Title: PS 21:2_20:4

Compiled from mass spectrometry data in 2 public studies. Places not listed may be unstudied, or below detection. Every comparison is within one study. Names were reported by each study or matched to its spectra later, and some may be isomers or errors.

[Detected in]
• blood plasma (Homo sapiens); 1 study
• lung (Mus musculus); 1 study
• lung (Mus musculus with Mycobacterium tuberculosis); 1 study

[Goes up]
• 12 weeks after Mycobacterium tuberculosis infection vs uninfected [lung of adult female BALB/c mice]: 1.6× (n=5)